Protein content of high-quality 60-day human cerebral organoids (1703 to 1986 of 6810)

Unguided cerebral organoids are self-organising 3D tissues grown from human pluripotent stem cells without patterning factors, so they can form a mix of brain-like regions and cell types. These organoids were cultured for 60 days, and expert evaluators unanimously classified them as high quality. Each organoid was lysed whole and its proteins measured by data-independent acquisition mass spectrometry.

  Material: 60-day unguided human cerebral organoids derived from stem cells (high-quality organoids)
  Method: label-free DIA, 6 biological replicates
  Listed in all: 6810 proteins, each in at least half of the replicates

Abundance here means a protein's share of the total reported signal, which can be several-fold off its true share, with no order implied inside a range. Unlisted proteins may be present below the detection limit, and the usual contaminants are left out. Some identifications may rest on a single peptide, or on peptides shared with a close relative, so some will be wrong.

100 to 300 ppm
gene	protein id	name
ABCD3	P28288	ATP-binding cassette sub-family D member 3
ABHD10	Q9NUJ1	Palmitoyl-protein thioesterase ABHD10, mitochondrial
ADD2	P35612	Beta-adducin
ADNP	Q9H2P0	Activity-dependent neuroprotector homeobox protein
AGL	P35573	Glycogen debranching enzyme
AGPAT1	Q99943	1-acyl-sn-glycerol-3-phosphate acyltransferase alpha
ALCAM	Q13740	CD166 antigen
ALDH16A1	Q8IZ83	Aldehyde dehydrogenase family 16 member A1
ALDOC	P09972	Fructose-bisphosphate aldolase C
AMPH	P49418	Amphiphysin
ANO5	Q75V66	Anoctamin-5
ANXA7	P20073	Annexin A7
ARMCX3	Q9UH62	Armadillo repeat-containing X-linked protein 3
ARSB	P15848	Arylsulfatase B
ATAT1	Q5SQI0	Alpha-tubulin N-acetyltransferase 1
ATP1A3	P13637	Sodium/potassium-transporting ATPase subunit alpha-3
ATP6AP1	Q15904	V-type proton ATPase subunit S1
ATP6V0A1	Q93050	V-type proton ATPase 116 kDa subunit a 1
ATP6V1C1	P21283	V-type proton ATPase subunit C 1
ATP6V1F	Q16864	V-type proton ATPase subunit F
ATXN2L	Q8WWM7	Ataxin-2-like protein
BCAS2	O75934	Pre-mRNA-splicing factor SPF27
BCAT1	P54687	Branched-chain-amino-acid aminotransferase, cytosolic
BLVRB	P30043	Flavin reductase (NADPH)
BSCL2	Q96G97	Seipin
C11orf68	Q9H3H3	UPF0696 protein C11orf68
C11orf98	E9PRG8	Uncharacterized protein C11orf98
CALD1	Q05682	Caldesmon
CAND2	O75155	Cullin-associated NEDD8-dissociated protein 2
CARS1	P49589	Cysteine--tRNA ligase, cytoplasmic
CCDC6	Q16204	Coiled-coil domain-containing protein 6
CDK11B	P21127	Cyclin-dependent kinase 11B
CEP41	Q9BYV8	Centrosomal protein of 41 kDa
CLIC4	Q9Y696	Chloride intracellular channel protein 4
CNP	P09543	2',3'-cyclic-nucleotide 3'-phosphodiesterase
COMMD3	Q9UBI1	COMM domain-containing protein 3
COPS7B	Q9H9Q2	COP9 signalosome complex subunit 7b
CORO2B	Q9UQ03	Coronin-2B
CREB1	P16220	Cyclic AMP-responsive element-binding protein 1
CSNK1A1	P48729	Casein kinase I isoform alpha
CUL1	Q13616	Cullin-1
CYCS	P99999	Cytochrome c
CYFIP2	Q96F07	Cytoplasmic FMR1-interacting protein 2
CYTH2	Q99418	Cytohesin-2
DACH1	Q9UI36	Dachshund homolog 1
DAP3	P51398	Small ribosomal subunit protein mS29
DDX46	Q7L014	Probable ATP-dependent RNA helicase DDX46
DHX36	Q9H2U1	ATP-dependent DNA/RNA helicase DHX36
DKC1	O60832	H/ACA ribonucleoprotein complex subunit DKC1
DLAT	P10515	Dihydrolipoyllysine-residue acetyltransferase component of pyruvate dehydrogenase complex, mitochondrial
DLGAP4	Q9Y2H0	Disks large-associated protein 4
DNM3	Q9UQ16	Dynamin-3
DNPEP	Q9ULA0	Aspartyl aminopeptidase
EFL1	Q7Z2Z2	Elongation factor-like GTPase 1
ELMOD2	Q8IZ81	ELMO domain-containing protein 2
EPHA2	P29317	Ephrin type-A receptor 2
ERP44	Q9BS26	Endoplasmic reticulum resident protein 44
EXOC4	Q96A65	Exocyst complex component 4
EXOSC6	Q5RKV6	Exosome complex component MTR3
FADS2	O95864	Acyl-CoA 6-desaturase
FBXL12	Q9NXK8	F-box/LRR-repeat protein 12
FLOT1	O75955	Flotillin-1
GATD3	P0DPI2	Glutamine amidotransferase-like class 1 domain-containing protein 3, mitochondrial
GK	P32189	Glycerol kinase
GLMN	Q92990	Glomulin
GNL1	P36915	Guanine nucleotide-binding protein-like 1
GOSR2	O14653	Golgi SNAP receptor complex member 2
GPC2	Q8N158	Glypican-2
GRPEL1	Q9HAV7	GrpE protein homolog 1, mitochondrial
GSPT1	P15170	Eukaryotic peptide chain release factor GTP-binding subunit ERF3A
GSTK1	Q9Y2Q3	Glutathione S-transferase kappa 1
HDAC6	Q9UBN7	Protein deacetylase HDAC6
HDHD2	Q9H0R4	Haloacid dehalogenase-like hydrolase domain-containing protein 2
HIBADH	P31937	3-hydroxyisobutyrate dehydrogenase, mitochondrial
HINT1	P49773	Adenosine 5'-monophosphoramidase HINT1
HMGN3	Q15651	High mobility group nucleosome-binding domain-containing protein 3
HMGN5	P82970	High mobility group nucleosome-binding domain-containing protein 5
HRAS	P01112	GTPase HRas
IDUA	P35475	Alpha-L-iduronidase
LAMB1	P07942	Laminin subunit beta-1
LIG1	P18858	DNA ligase 1
MAIP1	Q8WWC4	m-AAA protease-interacting protein 1, mitochondrial
MARK3	P27448	MAP/microtubule affinity-regulating kinase 3
MBD3	O95983	Methyl-CpG-binding domain protein 3
MCFD2	Q8NI22	Multiple coagulation factor deficiency protein 2
MCTS1	Q9ULC4	Malignant T-cell-amplified sequence 1
MDK	P21741	Midkine
MPI	P34949	Mannose-6-phosphate isomerase
MPST	P25325	3-mercaptopyruvate sulfurtransferase
MRPL11	Q9Y3B7	Large ribosomal subunit protein uL11m
MRPL39	Q9NYK5	Large ribosomal subunit protein mL39
MVK	Q03426	Mevalonate kinase
MYBBP1A	Q9BQG0	Myb-binding protein 1A
MYO18A	Q92614	Unconventional myosin-XVIIIa
NAA10	P41227	N-alpha-acetyltransferase 10
NADK2	Q4G0N4	NAD kinase 2, mitochondrial
NCSTN	Q92542	Nicastrin
NDUFA4	O00483	Cytochrome c oxidase subunit NDUFA4
NDUFB1	O75438	NADH dehydrogenase [ubiquinone] 1 beta subcomplex subunit 1
NDUFB5	O43674	NADH dehydrogenase [ubiquinone] 1 beta subcomplex subunit 5, mitochondrial
NECAP1	Q8NC96	Adaptin ear-binding coat-associated protein 1
NEK9	Q8TD19	Serine/threonine-protein kinase Nek9
NID1	P14543	Nidogen-1
NIFK	Q9BYG3	MKI67 FHA domain-interacting nucleolar phosphoprotein
NOP2	P46087	28S rRNA (cytosine(4447)-C(5))-methyltransferase
NPLOC4	Q8TAT6	Nuclear protein localization protein 4 homolog
NRCAM	Q92823	Neuronal cell adhesion molecule
NTM	Q9P121	Neurotrimin
NUBP2	Q9Y5Y2	Cytosolic Fe-S cluster assembly factor NUBP2
NUP54	Q7Z3B4	Nucleoporin p54
OCIAD2	Q56VL3	OCIA domain-containing protein 2
OGT	O15294	UDP-N-acetylglucosamine--peptide N-acetylglucosaminyltransferase 110 kDa subunit
PACSIN1	Q9BY11	Protein kinase C and casein kinase substrate in neurons protein 1
PBXIP1	Q96AQ6	Pre-B-cell leukemia transcription factor-interacting protein 1
PCYOX1L	Q8NBM8	Prenylcysteine oxidase 1-like
PMPCA	Q10713	Mitochondrial-processing peptidase subunit alpha
PMPCB	O75439	Mitochondrial-processing peptidase subunit beta
PMVK	Q15126	Phosphomevalonate kinase
POGZ	Q7Z3K3	Pogo transposable element with ZNF domain
POLR2A	P24928	DNA-directed RNA polymerase II subunit RPB1
POLR2C	P19387	DNA-directed RNA polymerase II subunit RPB3
PPIL3	Q9H2H8	Peptidyl-prolyl cis-trans isomerase-like 3
PPP2R2A	P63151	Serine/threonine-protein phosphatase 2A 55 kDa regulatory subunit B alpha isoform
PPP6R3	Q5H9R7	Serine/threonine-protein phosphatase 6 regulatory subunit 3
PQBP1	O60828	Polyglutamine-binding protein 1
PRPF4	O43172	U4/U6 small nuclear ribonucleoprotein Prp4
PRRC2A	P48634	Protein PRRC2A
PTK2	Q05397	Focal adhesion kinase 1
PTPN11	Q06124	Tyrosine-protein phosphatase non-receptor type 11
PTPRS	Q13332	Receptor-type tyrosine-protein phosphatase S
RAB3B	P20337	Ras-related protein Rab-3B
RAB8B	Q92930	Ras-related protein Rab-8B
RALB	P11234	Ras-related protein Ral-B
RBFOX2	O43251	RNA binding protein fox-1 homolog 2
RBM10	P98175	RNA-binding protein 10
RHBDD2	Q6NTF9	Rhomboid domain-containing protein 2
RHOT2	Q8IXI1	Mitochondrial Rho GTPase 2
RIC8A	Q9NPQ8	Chaperone Ric-8A
RNF170	Q96K19	E3 ubiquitin-protein ligase RNF170
RSF1	Q96T23	Remodeling and spacing factor 1
RTCA	O00442	RNA 3'-terminal phosphate cyclase
SACM1L	Q9NTJ5	Phosphatidylinositol-3-phosphatase SAC1
SDC1	P18827	Syndecan-1
SH3GLB1	Q9Y371	Endophilin-B1
SKIC2	Q15477	Superkiller complex protein 2
SKIC3	Q6PGP7	Superkiller complex protein 3
SLC16A1	P53985	Monocarboxylate transporter 1
SLC25A6	P12236	ADP/ATP translocase 3
SMC1A	Q14683	Structural maintenance of chromosomes protein 1A
SMC3	Q9UQE7	Structural maintenance of chromosomes protein 3
SMCHD1	A6NHR9	Structural maintenance of chromosomes flexible hinge domain-containing protein 1
SMU1	Q2TAY7	WD40 repeat-containing protein SMU1
SNX1	Q13596	Sorting nexin-1
SPEN	Q96T58	Msx2-interacting protein
SRPK1	Q96SB4	SRSF protein kinase 1
SRRM1	Q8IYB3	Serine/arginine repetitive matrix protein 1
STRIP1	Q5VSL9	Striatin-interacting protein 1
STUB1	Q9UNE7	E3 ubiquitin-protein ligase CHIP
SUMO1	P63165	Small ubiquitin-related modifier 1
SYMPK	Q92797	Symplekin
TCEA1	P23193	Transcription elongation factor A protein 1
TCOF1	Q13428	Treacle protein
TJP1	Q07157	Tight junction protein 1
TLE3	Q04726	Transducin-like enhancer protein 3
TMEM30A	Q9NV96	Cell cycle control protein 50A
TMEM35A	Q53FP2	Novel acetylcholine receptor chaperone
TMEM97	Q5BJF2	Sigma intracellular receptor 2
TMOD3	Q9NYL9	Tropomodulin-3
TMTC3	Q6ZXV5	Protein O-mannosyl-transferase TMTC3
TNKS1BP1	Q9C0C2	182 kDa tankyrase-1-binding protein
TNPO3	Q9Y5L0	Transportin-3
TOMM20	Q15388	Mitochondrial import receptor subunit TOM20 homolog
TOMM34	Q15785	Mitochondrial import receptor subunit TOM34
TRA2A	Q13595	Transformer-2 protein homolog alpha
TTYH3	Q9C0H2	Protein tweety homolog 3
UBA5	Q9GZZ9	Ubiquitin-like modifier-activating enzyme 5
UBAC1	Q9BSL1	Ubiquitin-associated domain-containing protein 1
UBE2Q1	Q7Z7E8	Ubiquitin-conjugating enzyme E2 Q1
UNC45A	Q9H3U1	Protein unc-45 homolog A
UNG	P13051	Uracil-DNA glycosylase
VAC14	Q08AM6	Protein VAC14 homolog
VPS16	Q9H269	Vacuolar protein sorting-associated protein 16 homolog
YTHDF2	Q9Y5A9	YTH domain-containing family protein 2
ZC2HC1A	Q96GY0	Zinc finger C2HC domain-containing protein 1A
ZRANB2	O95218	Zinc finger Ran-binding domain-containing protein 2

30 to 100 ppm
symbol	accession	protein name
AAK1	Q2M2I8	AP2-associated protein kinase 1
ACTR1B	P42025	Beta-centractin
AHCYL2	Q96HN2	Adenosylhomocysteinase 3
AKR1C2	P52895	Aldo-keto reductase family 1 member C2
ALDH5A1	P51649	Succinate-semialdehyde dehydrogenase, mitochondrial
AMPD2	Q01433	AMP deaminase 2
ASPH	Q12797	Aspartyl/asparaginyl beta-hydroxylase
BAG6	P46379	Large proline-rich protein BAG6
CAP2	P40123	Adenylyl cyclase-associated protein 2
CDC42BPB	Q9Y5S2	Serine/threonine-protein kinase MRCK beta
CHMP6	Q96FZ7	Charged multivesicular body protein 6
CLSTN3	Q9BQT9	Calsyntenin-3
COA3	Q9Y2R0	Cytochrome c oxidase assembly factor 3 homolog, mitochondrial
COLGALT1	Q8NBJ5	Procollagen galactosyltransferase 1
COX5A	P20674	Cytochrome c oxidase subunit 5A, mitochondrial
CPSF3	Q9UKF6	Cleavage and polyadenylation specificity factor subunit 3
CSNK1E	P49674	Casein kinase I isoform epsilon
CTSA	P10619	Lysosomal protective protein
DCUN1D1	Q96GG9	DCN1-like protein 1
DMD	P11532	Dystrophin
DMRTA2	Q96SC8	Doublesex- and mab-3-related transcription factor A2
ECHDC1	Q9NTX5	Ethylmalonyl-CoA decarboxylase
EMC1	Q8N766	ER membrane protein complex subunit 1
FERMT2	Q96AC1	Fermitin family homolog 2
FYTTD1	Q96QD9	UAP56-interacting factor
GFM1	Q96RP9	Elongation factor G, mitochondrial
GFPT1	Q06210	Glutamine--fructose-6-phosphate aminotransferase [isomerizing] 1
GIPC1	O14908	PDZ domain-containing protein GIPC1
GNB2	P62879	Guanine nucleotide-binding protein G(I)/G(S)/G(T) subunit beta-2
GPAA1	O43292	GPI-anchor transamidase component GPAA1
HAUS2	Q9NVX0	HAUS augmin-like complex subunit 2
HPCAL1	P37235	Hippocalcin-like protein 1
HSPA13	P48723	Heat shock 70 kDa protein 13
HTATSF1	O43719	17S U2 SnRNP complex component HTATSF1
IGBP1	P78318	Immunoglobulin-binding protein 1
INTS3	Q68E01	Integrator complex subunit 3
LARP1	Q6PKG0	La-related protein 1
LNPK	Q9C0E8	Endoplasmic reticulum junction formation protein lunapark
LSM14A	Q8ND56	Protein LSM14 homolog A
MARCHF5	Q9NX47	E3 ubiquitin-protein ligase MARCHF5
MEIS1	O00470	Homeobox protein Meis1
MID1	O15344	E3 ubiquitin-protein ligase Midline-1
MPC2	O95563	Mitochondrial pyruvate carrier 2
MTA2	O94776	Metastasis-associated protein MTA2
NAA40	Q86UY6	N-alpha-acetyltransferase 40
NCAPG	Q9BPX3	Condensin complex subunit 3
NDUFS5	O43920	NADH dehydrogenase [ubiquinone] iron-sulfur protein 5
NDUFV3	P56181	NADH dehydrogenase [ubiquinone] flavoprotein 3, mitochondrial
NELFB	Q8WX92	Negative elongation factor B
NLGN2	Q8NFZ4	Neuroligin-2
NUP155	O75694	Nuclear pore complex protein Nup155
OARD1	Q9Y530	ADP-ribose glycohydrolase OARD1
OGFR	Q9NZT2	Opioid growth factor receptor
PDCD10	Q9BUL8	Programmed cell death protein 10
PDK3	Q15120	[Pyruvate dehydrogenase (acetyl-transferring)] kinase isozyme 3, mitochondrial
PDXP	Q96GD0	Chronophin
PEX11B	O96011	Peroxisomal membrane protein 11B
PKN1	Q16512	Serine/threonine-protein kinase N1
PPM1A	P35813	Protein phosphatase 1A
PPM1E	Q8WY54	Protein phosphatase 1E
PPP2R5E	Q16537	Serine/threonine-protein phosphatase 2A 56 kDa regulatory subunit epsilon isoform
PPP3R1	P63098	Calcineurin subunit B type 1
PRIM2	P49643	DNA primase large subunit
RAB4A	P20338	Ras-related protein Rab-4A
RABGAP1	Q9Y3P9	Rab GTPase-activating protein 1
RABL6	Q3YEC7	Rab-like protein 6
RAC3	P60763	Ras-related C3 botulinum toxin substrate 3
RAP1GDS1	P52306	Rap1 GTPase-GDP dissociation stimulator 1
RB1	P06400	Retinoblastoma-associated protein
RNF2	Q99496	E3 ubiquitin-protein ligase RING2
RPA3	P35244	Replication protein A 14 kDa subunit
RRM2	P31350	Ribonucleoside-diphosphate reductase subunit M2
SENP3	Q9H4L4	Sentrin-specific protease 3
SLC39A10	Q9ULF5	Zinc transporter ZIP10
SLC9A6	Q92581	Sodium/hydrogen exchanger 6
SMAP1	Q8IYB5	Stromal membrane-associated protein 1
SNU13	P55769	NHP2-like protein 1
SRGAP3	O43295	SLIT-ROBO Rho GTPase-activating protein 3
SRP72	O76094	Signal recognition particle subunit SRP72
SRPRA	P08240	Signal recognition particle receptor subunit alpha
SSR1	P43307	Translocon-associated protein subunit alpha
SSU72	Q9NP77	RNA polymerase II subunit A C-terminal domain phosphatase SSU72
SULF1	Q8IWU6	Extracellular sulfatase Sulf-1
SYAP1	Q96A49	Synapse-associated protein 1
TIMM23	O14925	Mitochondrial import inner membrane translocase subunit Tim23
TMEM38B	Q9NVV0	Trimeric intracellular cation channel type B
TRMT112	Q9UI30	Multifunctional methyltransferase subunit TRM112-like protein
UBE2H	P62256	Ubiquitin-conjugating enzyme E2 H
UBLCP1	Q8WVY7	Ubiquitin-like domain-containing CTD phosphatase 1
UBXN4	Q92575	UBX domain-containing protein 4
URM1	Q9BTM9	Ubiquitin-related modifier 1
USP9X	Q93008	Ubiquitin carboxyl-terminal hydrolase 9X
VAV2	P52735	Guanine nucleotide exchange factor VAV2
WBP11	Q9Y2W2	WW domain-binding protein 11
WDR44	Q5JSH3	WD repeat-containing protein 44
YY1	P25490	Transcriptional repressor protein YY1
ZC3H7B	Q9UGR2	Zinc finger CCCH domain-containing protein 7B
ZNF219	Q9P2Y4	Zinc finger protein 219
ZYG11B	Q9C0D3	Protein zyg-11 homolog B